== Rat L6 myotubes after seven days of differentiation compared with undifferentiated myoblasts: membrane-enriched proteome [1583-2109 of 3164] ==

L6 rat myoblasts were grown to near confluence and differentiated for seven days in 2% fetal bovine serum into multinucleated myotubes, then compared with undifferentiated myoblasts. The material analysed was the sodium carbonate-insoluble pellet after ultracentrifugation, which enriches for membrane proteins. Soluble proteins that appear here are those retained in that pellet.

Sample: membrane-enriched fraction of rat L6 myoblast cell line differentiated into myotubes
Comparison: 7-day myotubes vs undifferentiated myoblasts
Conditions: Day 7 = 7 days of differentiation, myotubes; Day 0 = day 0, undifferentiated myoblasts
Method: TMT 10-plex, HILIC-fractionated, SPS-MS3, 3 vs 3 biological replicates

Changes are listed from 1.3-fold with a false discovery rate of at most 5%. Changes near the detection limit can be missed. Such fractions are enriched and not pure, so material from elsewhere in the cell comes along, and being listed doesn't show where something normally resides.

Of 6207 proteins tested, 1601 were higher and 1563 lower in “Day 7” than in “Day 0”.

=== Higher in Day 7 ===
gene	description	fold change
Upk1a	Isoform of P80430, Cytochrome c oxidase, subunit VIb (Predicted)	1.7x
Ogdh	2-oxoglutarate dehydrogenase complex component E1	1.7x
Lhfpl2	Lipoma HMGIC fusion partner-like 2 (Predicted)	1.7x
Rsu1	Protein Rsu1	1.7x
Pex11g	Peroxisomal biogenesis factor 11c (Predicted), isoform CRA_b	1.7x
Pmpcb	Mitochondrial-processing peptidase subunit beta	1.7x
Eif5a	Eukaryotic translation initiation factor 5A-1	1.7x
Dnajc28	DnaJ (Hsp40) homolog, subfamily C, member 28	1.7x
Rab3a	Ras-related protein Rab-3A	1.7x
St13	Hsc70-interacting protein	1.7x
Atp1b1	Sodium/potassium-transporting ATPase subunit beta-1	1.7x
Mad1l1	Protein Mad1l1	1.7x
Ppp5c	Serine/threonine-protein phosphatase 5	1.7x
Rela	Transcription factor p65	1.7x
Cnpy2	Canopy 2 homolog (Zebrafish)	1.7x
Lemd2	LEM domain containing 2	1.7x
Hdac5	Protein Hdac5	1.7x
Commd6	Protein Commd6	1.7x
Eif6	Isoform of Q3KRD8, Eukaryotic translation initiation factor 6	1.7x
Lactb2	Endoribonuclease LACTB2	1.7x
Sars2	Protein Sars2	1.7x
Pdk3	Pdk3 protein	1.6x
Orai1	Calcium release-activated calcium channel protein 1	1.6x
Htatsf1	HIV TAT specific factor 1 (Predicted)	1.6x
Txnl1	Isoform of Q920J4, Thioredoxin-like protein 1	1.6x
Pepd	Xaa-Pro dipeptidase	1.6x
Gstm2	Glutathione S-transferase Mu 2	1.6x
Stxbp1	Syntaxin-binding protein 1	1.6x
Map2k1	Dual specificity mitogen-activated protein kinase kinase 1	1.6x
Abca7	Isoform of Q7TNJ2, ATP-binding cassette sub-family A member 7	1.6x
Nkiras2	NFKB inhibitor interacting Ras-like protein 2 (Predicted), isoform CRA_a	1.6x
Larp7	La-related protein 7	1.6x
RGD1561590	Protein RGD1561590	1.6x
Psmd13	26S proteasome non-ATPase regulatory subunit 13	1.6x
Eif2d	Eukaryotic translation initiation factor 2D	1.6x
Acad10	Protein Acad10	1.6x
Neu1	Isoform of Q99PW3, Neuraminidase 1	1.6x
Tpmt	Isoform of Q9Z0T0, Thiopurine S-methyltransferase	1.6x
Inppl1	Phosphatidylinositol 3,4,5-trisphosphate 5-phosphatase 2	1.6x
Pde10a	cAMP and cAMP-inhibited cGMP 3',5'-cyclic phosphodiesterase 10A	1.6x
Srrt	Protein Srrt	1.6x
Dbr1	Debranching enzyme homolog 1 (S. cerevisiae)	1.6x
Mboat2	Membrane-bound glycerophospholipid O-acyltransferase 2	1.6x
Glud1	Glutamate dehydrogenase 1, mitochondrial	1.6x
Golga3	Protein Golga3	1.6x
Hnrnph3	Heterogeneous nuclear ribonucleoprotein H3 (2H9) (Predicted), isoform CRA_c	1.6x
Npepps	Protein Npepps	1.6x
Snx12	Protein Snx12	1.6x
Drg2	Protein Drg2	1.6x
Npc1	Protein Npc1	1.6x
Entpd4	Ectonucleoside triphosphate diphosphohydrolase 4 (Predicted), isoform CRA_b	1.6x
Vps16	Protein Vps16	1.6x
Stim1	Isoform of P84903, Stromal interaction molecule 1	1.6x
RGD1307554	Isoform of A0JPQ7, Protein RGD1307554	1.6x
Camk2d	Calcium/calmodulin-dependent protein kinase type II subunit delta	1.6x
Ywhab	14-3-3 protein beta/alpha	1.6x
Zfp532	Protein Zfp532	1.6x
Fech	Ferrochelatase	1.6x
Bag5	BAG family molecular chaperone regulator 5	1.6x
Dnajc19	Protein Dnajc19	1.6x
Vegfa	Isoform of P16612, Vascular endothelial growth factor A	1.6x
Parp4		1.6x
Ctbp1	C-terminal-binding protein 1	1.6x
Cenpv	Protein Cenpv	1.6x
Isca2	Protein Isca2	1.6x
Naga	Alpha-N-acetylgalactosaminidase	1.6x
Nbn	Isoform of Q9JIL9, Nibrin	1.6x
Nt5c2	Cytosolic purine 5'-nucleotidase	1.6x
Oxr1	Isoform of Q4V8B0, Oxidation resistance protein 1	1.6x
Dmwd	Protein Dmwd	1.6x
Aamp	Angio-associated migratory protein (Predicted)	1.6x
Lnpep	Leucyl-cystinyl aminopeptidase	1.6x
Wipi1	Protein Wipi1	1.6x
Taf15	Protein Taf15	1.6x
Cops7a	Protein Cops7a	1.6x
Hsdl1	Inactive hydroxysteroid dehydrogenase-like protein 1	1.6x
Ankrd40	Ankrd40 protein	1.6x
Cc2d1b	Coiled-coil and C2 domain-containing protein 1B	1.6x
Adcy2	Adenylate cyclase type 2	1.6x
Arpc4	Actin related protein 2/3 complex, subunit 4 (Predicted), isoform CRA_a	1.6x
Mkrn2	Makorin, ring finger protein, 2	1.6x
Psmd8	Protein Psmd8	1.6x
Cfap298	Cilia- and flagella-associated protein 298	1.6x
Psmd11	Isoform of F1LMZ8, 26S proteasome non-ATPase regulatory subunit 11	1.6x
Rabggta	Geranylgeranyl transferase type-2 subunit alpha	1.6x
Gpd1l	Glycerol-3-phosphate dehydrogenase	1.6x
Nnt	Nicotinamide nucleotide transhydrogenase	1.6x
Dstyk	Dual serine/threonine and tyrosine protein kinase	1.6x
Ogt	Isoform of P56558, O-linked N-acetylglucosamine (GlcNAc) transferase (UDP-N-acetylglucosamine:polypeptide-N-acetylglucosaminyl transferase), isoform CRA_a	1.6x
Ndrg1	Protein NDRG1	1.6x
Kbtbd2	Kelch repeat and BTB (POZ) domain containing 2 (Predicted), isoform CRA_a	1.6x
Gusb	Isoform of P06760, Beta-glucuronidase	1.6x
Scn5a	Isoform of P15389, Sodium channel protein type 5 subunit alpha	1.6x
Pdlim4	Isoform of P36202, PDZ and LIM domain protein 4	1.6x
Kif1bp	Isoform of Q4G074, RCG21965, isoform CRA_c	1.6x
Npnt	Protein Npnt	1.6x
Qrich1	Protein Qrich1	1.6x
Dars	Isoform of P15178, Aspartate--tRNA ligase, cytoplasmic	1.6x
Cs	Isoform of Q8VHF5, Citrate synthase	1.6x
Spg21	Isoform of Q5XIC4, Maspardin	1.6x
Ubtd1	Ubiquitin domain-containing protein 1	1.6x
Rps6ka5	Ribosomal protein S6 kinase	1.6x
Zfp330	Protein Zfp330	1.6x
Mib1	Protein Mib1	1.6x
Actr10	ARP10 actin-related protein 10 homolog (S. cerevisiae)	1.6x
Atp5po	ATP synthase peripheral stalk subunit OSCP, mitochondrial	1.6x
Wdr82	Protein Wdr82	1.6x
Pelo	Protein pelota homolog	1.6x
Atp6v0c	V-type proton ATPase 16 kDa proteolipid subunit c	1.6x
Vamp2	Vesicle-associated membrane protein 2	1.6x
Poldip2	DNA-directed polymerase delta interacting protein 2	1.6x
Ddt	Isoform of P80254, D-dopachrome decarboxylase	1.6x
A0A0G2JXG5	Uncharacterized protein	1.6x
Htra1	Serine protease HTRA1	1.6x
Mlst8	Isoform of Q9Z2K5, G protein beta subunit-like, isoform CRA_a	1.6x
Scamp1	Secretory carrier-associated membrane protein 1	1.6x
Ppp1ca	Serine/threonine-protein phosphatase PP1-alpha catalytic subunit	1.6x
Sord	Sorbitol dehydrogenase	1.6x
R3hdm4	Protein R3hdm4	1.6x
Serpinb9	Protein Serpinb9	1.6x
Cpe	Carboxypeptidase E	1.6x
Mesd	LRP chaperone MESD	1.6x
Ccnt2	Cyclin T2 (Predicted)	1.6x
Wdr55	Isoform of Q66HG8, LRRG00133	1.6x
Pfn1	Profilin-1	1.6x
Gls	Glutaminase kidney isoform, mitochondrial	1.6x
Mcrs1	Microspherule protein 1	1.6x
Rnf123	E3 ubiquitin-protein ligase RNF123	1.6x
Uba6	Protein Uba6	1.6x
Nubp2	Cytosolic Fe-S cluster assembly factor NUBP2	1.6x
Csnk2b	Casein kinase II subunit beta	1.6x
Dvl3	Protein Dvl3	1.6x
Tor1b	Protein Tor1b	1.6x
Naa38	Protein Naa38	1.6x
Adrm1	Proteasomal ubiquitin receptor ADRM1	1.6x
Vdac3	Isoform of Q9R1Z0, Voltage-dependent anion-selective channel protein 3	1.6x
Tmem184b	Protein Tmem184b	1.6x
Mccc2	Methylcrotonoyl-CoA carboxylase beta chain, mitochondrial	1.6x
Napa	Alpha-soluble NSF attachment protein	1.6x
Rbbp5	Protein Rbbp5	1.6x
Akt2	RAC-beta serine/threonine-protein kinase	1.6x
Rbm45	Isoform of Q8CFD1, Developmentally regulated RNA-binding protein 1	1.6x
Pank4	Isoform of Q923S8, Pantothenate kinase 4	1.6x
Ndufb6	NADH dehydrogenase (Ubiquinone) 1 beta subcomplex, 6 (Predicted)	1.6x
Sgcd	Protein Sgcd	1.6x
RGD1565363	Protein LOC100363408	1.6x
Larp4b	Protein Larp4b	1.6x
Cox19	Protein Cox19	1.6x
Lypla1	Acyl-protein thioesterase 1	1.6x
Cirbp	Cold-inducible RNA-binding protein	1.6x
Ccdc127	Coiled-coil domain-containing protein 127	1.6x
Ppih	Peptidyl-prolyl cis-trans isomerase	1.6x
Dynlrb1	Dynein light chain roadblock-type 1	1.6x
Stat5b	Isoform of P52632, RCG34857	1.6x
Rpsa	Small ribosomal subunit protein uS2	1.6x
Sync	Protein Sync	1.6x
Upf3b	Protein Upf3b	1.6x
LOC102556347	Isoform of P47727, Carbonyl reductase	1.6x
Wdr26	WD repeat-containing protein 26	1.6x
Ammecr1	Protein Ammecr1	1.6x
LOC100912618	Protein LOC100362142	1.6x
Gabpa	GA repeat binding protein, alpha (Predicted)	1.6x
Reep2	Receptor expression-enhancing protein	1.6x
Cdk16	Cyclin-dependent kinase 16	1.6x
Pla2g6	85/88 kDa calcium-independent phospholipase A2	1.6x
Epdr1	Mammalian ependymin-related protein 1	1.6x
Tead1	Protein Tead1	1.6x
Setdb1	Protein LOC100911180	1.6x
Pc	Isoform of P52873, Pyruvate carboxylase, mitochondrial	1.6x
Mrps12	Mitochondrial ribosomal protein S12 (Predicted)	1.6x
Vta1	Protein Vta1	1.6x
Commd10	COMM domain containing 10	1.6x
Trappc3	Trafficking protein particle complex subunit 3	1.6x
Camkk2	Isoform of O88831, Calcium/calmodulin-dependent protein kinase kinase 2	1.6x
Ppt1	Palmitoyl-protein thioesterase 1	1.6x
Ptpn11	Tyrosine-protein phosphatase non-receptor type 11	1.6x
Babam1	BRISC and BRCA1-A complex member 1	1.6x
Athl1	Protein Athl1	1.6x
Tbce	Isoform of Q5FVQ9, Tubulin-specific chaperone E	1.6x
LOC102547059	Isoform of D4A8J5, Protein LOC102547059	1.6x
Musk	Muscle, skeletal receptor tyrosine protein kinase	1.6x
Acss2	Acyl-CoA synthetase short-chain family member 2 (Predicted)	1.6x
Twf2	Protein Twf2	1.6x
Plbd2	Putative phospholipase B-like 2	1.6x
Atp5me	ATP synthase F(0) complex subunit e, mitochondrial	1.6x
Ireb2	Isoform of Q62751, Iron-responsive element-binding protein 2	1.6x
Jpt1	Jupiter microtubule associated homolog 1	1.6x
Chmp4bl1	Protein Chmp4bl1	1.6x
Pdcd5	Protein LOC100912106	1.6x
Actc1	Actin, alpha cardiac muscle 1	1.6x
Psmd12	Proteasome (Prosome, macropain) 26S subunit, non-ATPase, 12	1.6x
Vdac2	Non-selective voltage-gated ion channel VDAC2	1.6x
Kremen1	Kremen protein 1	1.6x
Slirp	Protein Slirp	1.6x
Plin3	Perilipin	1.6x
Akr1b8	Isoform of A0A0G2JT64, Protein Akr1b8	1.6x
Lamb2	Isoform of P15800, Laminin subunit beta-2	1.6x
Atp5g3	Isoform of Q71S46, ATP synthase F(0) complex subunit C3, mitochondrial	1.6x
Metap1	Methionyl aminopeptidase 1 (Predicted), isoform CRA_a	1.6x
Mypn	Protein Mypn	1.6x
Kif3b	Kinesin-like protein	1.6x
Snx3	Sorting nexin-3	1.6x
Dynll1	Dynein light chain 1, cytoplasmic	1.6x
Dcun1d5	DCN1-like protein 5	1.6x
Farsb	Phenylalanyl-tRNA synthetase, beta subunit	1.6x
Psmd6	Proteasome (Prosome, macropain) 26S subunit, non-ATPase, 6	1.6x
Crbn	Protein cereblon	1.5x
Josd2	Protein Josd2	1.5x
Tbrg4	FAST kinase domain-containing protein 4	1.5x
Wfs1	Protein Wfs1	1.5x
Kars1	Lysine--tRNA ligase	1.5x
Ids	Protein Ids	1.5x
Kif1b	Kinesin-like protein KIF1B	1.5x
Ypel5	Protein yippee-like	1.5x
Rasa1	Ras GTPase-activating protein 1	1.5x
Farsa	Phenylalanine--tRNA ligase alpha subunit	1.5x
Ppp2r4	Protein Ppp2r4	1.5x
Wnt10b	Protein Wnt	1.5x
S100a16	Protein S100a16	1.5x
Dock9	Isoform of Q63603, Dedicator of cytokinesis protein 9	1.5x
Tjap1	Protein Tjap1	1.5x
Kif3a	Kinesin-like protein	1.5x
Dnase2	Deoxyribonuclease-2-alpha	1.5x
Brap	Protein Brap	1.5x
Dctn1	Isoform of P28023, Dynactin subunit 1	1.5x
RGD1308134	Protein RGD1308134	1.5x
Psmc3	Isoform of Q63569, 26S protease regulatory subunit 6A	1.5x
Lrba	Protein Lrba	1.5x
Naxe	NAD(P)H-hydrate epimerase	1.5x
Mvk	Mevalonate kinase	1.5x
Tiprl	TIP41-like protein	1.5x
Vps37b	Protein Vps37b	1.5x
Rbm12	Protein Rbm12	1.5x
Herc4	Probable E3 ubiquitin-protein ligase HERC4	1.5x
Ubl3	Ubiquitin-like protein 3	1.5x
Ovca2	Isoform of B2RYK2, Protein Ovca2	1.5x
Camk1	Calcium/calmodulin-dependent protein kinase type 1	1.5x
Macf1	Isoform of D3ZHV2, Microtubule-actin cross-linking factor 1	1.5x
Uba3	NEDD8-activating enzyme E1 catalytic subunit	1.5x
Apoo	Protein Apoo	1.5x
Vps36	Isoform of P0C0A2, Vacuolar protein-sorting-associated protein 36	1.5x
Rnf20	Protein Rnf20	1.5x
Cdon	Isoform of O35158, Cell adhesion molecule-related/down-regulated by oncogenes	1.5x
Gabbr1	Gamma-aminobutyric acid type B receptor subunit 1	1.5x
Alg14	UDP-N-acetylglucosamine transferase subunit ALG14	1.5x
Msi2	Protein Msi2	1.5x
St6gal1	Beta-galactoside alpha-2,6-sialyltransferase 1	1.5x
Dync1i2	Isoform of Q62871, Cytoplasmic dynein 1 intermediate chain 2	1.5x
Kif3c	Isoform of O55165, Kinesin-like protein	1.5x
Irf2bp1	Interferon regulatory factor 2 binding protein 1 (Predicted)	1.5x
Snx11	Protein Snx11	1.5x
Ccdc97	Protein Ccdc97	1.5x
Sergef	Protein Sergef	1.5x
Parn	Protein Parn	1.5x
Prpf4	PRP4 pre-mRNA processing factor 4 homolog (Yeast)	1.5x
Ola1	Obg-like ATPase 1	1.5x
Mill1	MHC class I-like protein MILL1	1.5x
Vps41	Protein Vps41	1.5x
Dhx15	DEAH (Asp-Glu-Ala-His) box polypeptide 15 (Predicted), isoform CRA_b	1.5x
Trappc4	Isoform of Q69BT7, RCG58353, isoform CRA_e	1.5x
Map2k4	Protein Map2k4	1.5x
Hadh	Hydroxyacyl-coenzyme A dehydrogenase, mitochondrial	1.5x
Ap4e1	Protein Ap4e1	1.5x

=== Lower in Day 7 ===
gene name	protein	fold change
Amfr	Protein Amfr	1.7x
Ptpmt1	Isoform of P0C089, Phosphatidylglycerophosphatase and protein-tyrosine phosphatase 1	1.7x
Manbal	Mannosidase, beta A, lysosomal-like	1.7x
Etnk1	Ethanolamine kinase 1 (Predicted)	1.7x
Sigmar1	Sigma non-opioid intracellular receptor 1	1.7x
Cebpz	Protein Cebpz	1.7x
Itga5	Integrin alpha 5 (Mapped)	1.7x
Dpm3	Protein Dpm3	1.7x
RGD1307929	Protein RGD1307929	1.7x
Ipo5	Protein Ipo5	1.7x
LOC120096281	Heterogeneous nuclear ribonucleoprotein A3-like	1.7x
Met	Isoform of P97523, Receptor protein-tyrosine kinase	1.7x
Dnajc15	DnaJ (Hsp40) homolog, subfamily C, member 15 (Predicted), isoform CRA_a	1.7x
Sfpq	Protein Sfpq	1.7x
Rab33b	Protein Rab33b	1.7x
Itgb1	Isoform of P49134, Integrin beta 1 (Fibronectin receptor beta)	1.7x
Arpc5	Actin-related protein 2/3 complex subunit 5	1.7x
Gnl2	Guanine nucleotide binding protein-like 2 (Nucleolar)	1.7x
Sorcs2	Protein Sorcs2	1.7x
Nat14	Protein Nat14	1.7x
Sidt2	Isoform of D3ZEH5, SID1 transmembrane family member 2	1.7x
Rab18	Ras-related protein Rab-18	1.7x
RGD1308428	Protein RGD1308428	1.7x
Tmem41b	Transmembrane protein 41B	1.7x
Cpd	Isoform of Q9JHW1, Carboxypeptidase D	1.7x
Gpaa1	Glycosylphosphatidylinositol anchor attachment protein 1 homolog (Yeast)	1.7x
Rrp8	Ribosomal RNA-processing protein 8	1.7x
Sp100	Protein Sp100	1.7x
Ap4b1	AP complex subunit beta	1.7x
Cavin3	Caveolae-associated protein 3	1.7x
Slc27a3	Protein Slc27a3	1.7x
Inf2	Protein Inf2	1.7x
Rai1	Protein Rai1	1.7x
Gemin5	Protein Gemin5	1.7x
Rrp1b	Protein Rrp1b	1.7x
Xpo1	Exportin-1	1.7x
Ddx50	Protein Ddx50	1.7x
Asph	Protein Asph	1.7x
Rac1	Ras-related C3 botulinum toxin substrate 1	1.7x
Rpl18	Isoform of P12001, 60S ribosomal protein L18	1.7x
Plcg1	Isoform of P10686, Phosphoinositide phospholipase C	1.7x
Atp6v0a2	Isoform of Q3B7D3, V-type proton ATPase subunit a	1.7x
Slc12a9	Solute carrier family 12 member 9	1.7x
Por	NADPH--cytochrome P450 reductase	1.7x
Lpar6	Lysophosphatidic acid receptor 6	1.7x
Birc6	Protein Birc6	1.7x
Prdm2	Isoform of Q63755, PR domain zinc finger protein 2	1.7x
Srsf1	Protein Srsf1	1.7x
Atrnl1	Protein Atrnl1	1.7x
Selenof	Selenoprotein F	1.7x
Stx5	Syntaxin-5	1.7x
Pigk	Phosphatidylinositol glycan, class K	1.7x
Abcd4	Protein Abcd4	1.7x
Anlnl1	Protein Anlnl1	1.7x
Atp9b	Probable phospholipid-transporting ATPase IIB	1.7x
Calcrl	Calcitonin gene-related peptide type 1 receptor	1.7x
Slc30a6	Protein Slc30a6	1.7x
Tjp2	Protein Tjp2	1.7x
Rhog	Protein Rhog	1.7x
Slc30a5	Protein Slc30a5	1.7x
Sgpl1	Sphingosine-1-phosphate lyase 1	1.7x
Selenok	Selenoprotein K	1.6x
Lama2	Protein Lama2	1.6x
Rab9a	Ras-related protein Rab-9A	1.6x
Atraid	Protein Atraid	1.6x
Sp140	Protein Sp140	1.6x
RGD1310769	Protein RGD1310769	1.6x
Fbxo11	F-box only protein 11	1.6x
Sh3tc2	Protein Sh3tc2	1.6x
Ppp1r10	Serine/threonine-protein phosphatase 1 regulatory subunit 10	1.6x
Cox6b1	Isoform of P80430, Cytochrome c oxidase subunit 6B1	1.6x
Copz1	Coatomer protein complex, subunit zeta 1 (Predicted)	1.6x
Nomo1	Protein Nomo1	1.6x
LOC103692171	Isoform of O88941, Glucosidase 1	1.6x
Gabbr2	Gamma-aminobutyric acid type B receptor subunit 2	1.6x
Ubr5	E3 ubiquitin-protein ligase UBR5	1.6x
Cisd2	Protein Cisd2	1.6x
RGD1310335	Protein RGD1310335	1.6x
Txndc5	Protein Txndc5	1.6x
Fads3	Isoform of Q8K1P9, Fatty acid desaturase 3	1.6x
Fndc3a	Fibronectin type III domain containing 3a (Predicted), isoform CRA_a	1.6x
Gbf1	Protein Gbf1	1.6x
Atp13a1	Cation-transporting ATPase	1.6x
Cav1	Caveolin-1	1.6x
LOC100359600	Importin subunit alpha	1.6x
Ash1l	Histone-lysine N-methyltransferase	1.6x
Ctif	Protein Ctif	1.6x
Cd44	Isoform of P26051, CD44 antigen	1.6x
Zdhhc17	Palmitoyltransferase ZDHHC17	1.6x
Adcy9	Adenylate cyclase 9 (Predicted), isoform CRA_b	1.6x
Tmem9b	Protein Tmem9b	1.6x
St5	Protein St5	1.6x
Tmtc2	Protein Tmtc2	1.6x
Zbtb11	Protein Zbtb11	1.6x
Ptger4	Isoform of P43114, Prostaglandin E receptor 4 (Subtype EP4), isoform CRA_b	1.6x
Hist1h2bo	Histone H2B	1.6x
Slc2a8	Solute carrier family 2, facilitated glucose transporter member 8	1.6x
Cul7	Isoform of D3ZEF4, Cullin-7	1.6x
Nop2	Protein Nop2	1.6x
Gm17296	Protein Gm17296	1.6x
Foxk2	Forkhead box K2 (Predicted), isoform CRA_a	1.6x
Tmem120a	Transmembrane protein 120A	1.6x
Papss1	Protein Papss1	1.6x
Gcn1l1	Protein Gcn1l1	1.6x
Rnf170	Protein Rnf170	1.6x
Cox6a1	Cytochrome c oxidase subunit 6A1, mitochondrial	1.6x
Sema6a	Protein Sema6a	1.6x
H2aj	Histone H2A.J	1.6x
Hist2h2ab	Histone H2A	1.6x
Cpne2	Protein Cpne2	1.6x
Znfx1	NFX1-type zinc finger-containing protein 1	1.6x
Thoc1	Isoform of P59924, LRRGT00070	1.6x
Rab31	Isoform of Q6GQP4, Ras-related protein Rab-31	1.6x
Slit2	Isoform of Q9WVC1, Slit homolog 2 protein	1.6x
Rps15	Small ribosomal subunit protein uS19	1.6x
Mfsd1	Protein Mfsd1	1.6x
Atp2c1	Calcium-transporting ATPase type 2C member 1	1.6x
Ern1	Protein Ern1	1.6x
Tmem39b	Transmembrane protein 39B	1.6x
Jak1	Tyrosine-protein kinase	1.6x
Khsrp	Isoform of Q99PF5, Far upstream element-binding protein 2	1.6x
Tgfbr2	Isoform of P38438, TGF-beta receptor type-2	1.6x
Suv39h2	Protein Suv39h2	1.6x
Uxs1	UDP-glucuronic acid decarboxylase 1	1.6x
Myh9	Isoform of Q62812, Myosin, heavy polypeptide 9, non-muscle	1.6x
Mb21d1	Protein Mb21d1	1.6x
Bcl2l11	Bcl-2-like protein 11	1.6x
Vamp4	Protein Vamp4	1.6x
Usp36	Protein Usp36	1.6x
Tap1	Antigen peptide transporter 1	1.6x
Rer1	Protein RER1	1.6x
Fam73b	Protein Fam73b	1.6x
Kpnb1	Isoform of P52296, Importin subunit beta-1	1.6x
Ncaph2	Isoform of Q4V8I2, Condensin-2 complex subunit H2	1.6x
Api5	Api5 protein	1.6x
Fosl2	Fos-related antigen 2	1.6x
Vcan	Versican core protein	1.6x
Pigt	Protein Pigt	1.6x
RGD1565183	Isoform of P17702, Protein LOC100362069	1.6x
Ube2j2	Protein Ube2j2	1.6x
Vrk1	Protein Vrk1	1.6x
Dnajc14	DnaJ homolog subfamily C member 14	1.6x
Fus	Fusion, derived from t(1216) malignant liposarcoma (Human)	1.6x
Mfsd5	Protein Mfsd5	1.6x
Ppm1l	Protein Ppm1l	1.6x
Cox16	Protein Cox16	1.6x
Scaf11	Protein LOC688906	1.6x
Syvn1	Protein LOC100910831	1.6x
Sec23b	Protein Sec23b	1.6x
Bahd1	Protein Bahd1	1.6x
Pigs	GPI-anchor transamidase component PIGS	1.6x
Hnrnpab	Isoform of Q9QX81, CArG-binding factor A	1.6x
Samd1	Protein Samd1	1.6x
Comt	Catechol O-methyltransferase	1.6x
Fmr1nb	Protein Fmr1nb	1.6x
Dock6	Protein Dock6	1.6x
Ldlrad3	Protein Ldlrad3	1.6x
Mcu	Protein Mcu	1.6x
Srsf7	Protein Srsf7	1.6x
Vmp1	Vacuole membrane protein 1	1.6x
Prkar2b	cAMP-dependent protein kinase type II-beta regulatory subunit	1.6x
Fancd2	Isoform of Q6IV68, Fanconi anemia group D2 protein homolog	1.6x
LOC100362366	Protein LOC100362366	1.6x
Xxylt1	Protein Xxylt1	1.6x
Utp23	Protein Utp23	1.6x
LOC100909752	Procollagen, type XV, isoform CRA_a	1.6x
Lrpap1	Alpha-2-macroglobulin receptor-associated protein	1.6x
Col6a1	Protein Col6a1	1.6x
Atp1b3	Sodium/potassium-transporting ATPase subunit beta-3	1.6x
Tcf20	Protein Tcf20	1.6x
Pigh	Phosphatidylinositol glycan, class H (Predicted), isoform CRA_a	1.6x
Ndufab1	Acyl carrier protein	1.6x
Dicer1	Protein Dicer1	1.6x
Wdr43	Protein Wdr43	1.6x
Cab39l	Calcium binding protein 39-like	1.6x
Far1	Isoform of Q66H50, Fatty acyl-CoA reductase 1	1.6x
Hnrnpu	Protein Hnrnpu	1.6x
Herc1	Protein Herc1	1.6x
Heatr5a	Protein Heatr5a	1.6x
Rps2	Small ribosomal subunit protein uS5	1.6x
Bcl2l12	BCL2-like 12 (Proline rich) (Predicted)	1.6x
Scrib	Protein Scrib	1.6x
Srebf2	Isoform of Q3T1I5, Sterol regulatory element-binding protein 2	1.6x
Mettl9	Protein LOC100362944	1.6x
Chtf18	Protein Chtf18	1.6x
Slc25a16	Isoform of P16261, Graves disease carrier protein	1.6x
March6	Protein March6	1.6x
Slc38a9	Neutral amino acid transporter 9	1.6x
Caprin1	Isoform of Q5M9G3, Caprin-1	1.6x
Sparc	SPARC	1.6x
Myog	Myogenin	1.6x
Phc1	Polyhomeotic-like 1 (Drosophila) (Predicted)	1.6x
Cr1l	Isoform of Q63135, Complement component receptor 1-like protein	1.6x
A0A0G2JZN4	Uncharacterized protein	1.6x
Igsf3	Protein Igsf3	1.6x
Rab4b	Ras-related protein Rab-4B	1.6x
Rrp12	Protein Rrp12	1.6x
Frk	Tyrosine-protein kinase FRK	1.6x
A3galt2	Alpha-1,3-galactosyltransferase 2	1.6x
Stk16	Serine/threonine-protein kinase 16	1.6x
Ahdc1	Protein Ahdc1	1.6x
Ccdc86	Coiled-coil domain-containing protein 86	1.6x
Thoc2	Protein Thoc2	1.6x
Dock7	Protein Dock7	1.6x
Phtf2	Protein Phtf2	1.6x
Htatip2	HIV-1 tat interactive protein 2, homolog (Human) (Predicted), isoform CRA_a	1.6x
Grk6	Isoform of P97711, G protein-coupled receptor kinase 6	1.6x
Uhrf1	Isoform of Q7TPK1, E3 ubiquitin-protein ligase UHRF1	1.6x
Vma12	Vacuolar ATPase assembly protein VMA12	1.6x
Col6a2	Procollagen, type VI, alpha 2, isoform CRA_a	1.6x
Agpat5	Agpat5 protein	1.6x
Slc38a7	Sodium-coupled neutral amino acid transporter 7	1.6x
Stoml1	Protein Stoml1	1.6x
Lgals3	Isoform of P08699, Galectin	1.6x
Cbx3	Chromobox homolog 3 (HP1 gamma homolog, Drosophila)	1.6x
Kras	GTPase KRas	1.6x
Erp44		1.6x
Rab1a	Isoform of Q6NYB7, Protein Rab1a	1.6x
Fkbp10	FK506 binding protein 10	1.6x
Abcd1	ATP-binding cassette sub-family D member 1	1.6x
Rps6	Small ribosomal subunit protein eS6	1.6x
LOC100362298	Protein LOC100362298	1.6x
Tmtc4	Protein Tmtc4	1.6x
Cdc42	Cell division control protein 42 homolog	1.6x
Atp11a	Phospholipid-transporting ATPase	1.6x
Stx7	Syntaxin-7	1.6x
Ncl	Isoform of P13383, Nucleolin	1.6x
Emb	Embigin	1.6x
Fam20a	FAM20A, golgi associated secretory pathway pseudokinase	1.6x
Tmem192	Transmembrane protein 192	1.6x
Glmp	Glycosylated lysosomal membrane protein	1.6x
Fmr1	Isoform of Q80WE1, Fragile X mental retardation protein 1 homolog	1.6x
Spire1	Protein Spire1	1.6x
Rnf139	Protein Rnf139	1.5x
Ckap5	Protein Ckap5	1.5x
Wls	Protein wntless homolog	1.5x
Slc9a1	Sodium/hydrogen exchanger 1	1.5x
Ncln	BOS complex subunit NCLN	1.5x
Specc1	Protein Specc1	1.5x
Gramd3	Isoform of Q5FVG8, GRAM domain containing 3, isoform CRA_a	1.5x
Ttpal	Protein Ttpal	1.5x
Alyref	Protein Alyref	1.5x
Ttc13	Protein Ttc13	1.5x
Tmed10	Transmembrane emp24 domain-containing protein 10	1.5x
Slc24a3	Sodium/potassium/calcium exchanger 3	1.5x
Ints6	Protein Ints6	1.5x
Htt	Isoform of P51111, Huntingtin	1.5x
Lamtor3	Ragulator complex protein LAMTOR3	1.5x
Myo1d	Unconventional myosin-Id	1.5x
RGD1566359	Protein RGD1566359	1.5x
Eml1	Echinoderm microtubule-associated protein-like 1	1.5x
Vsig10	Protein Vsig10	1.5x
Stag2	Protein Stag2	1.5x
St3gal1	Protein St3gal1	1.5x
Plscr2	Isoform of P58195, Phospholipid scramblase 1	1.5x
Nus1	Protein Nus1	1.5x
Slc29a2	Equilibrative nucleoside transporter 2	1.5x
RGD1565131	Ribosomal protein L15	1.5x
Dnmt1	Isoform of Q9Z330, DNA (cytosine-5)-methyltransferase	1.5x
St3gal3	Isoform of Q02734, CMP-N-acetylneuraminate-beta-1,4-galactoside alpha-2,3-sialyltransferase	1.5x
Atp6v0d1	ATPase, H+ transporting, lysosomal 38kDa, V0 subunit d1	1.5x
Gemin7	Protein Gemin7	1.5x
LOC103692579	Protein Atad2b	1.5x
Smarcd2	SWI/SNF-related matrix-associated actin-dependent regulator of chromatin subfamily D member 2	1.5x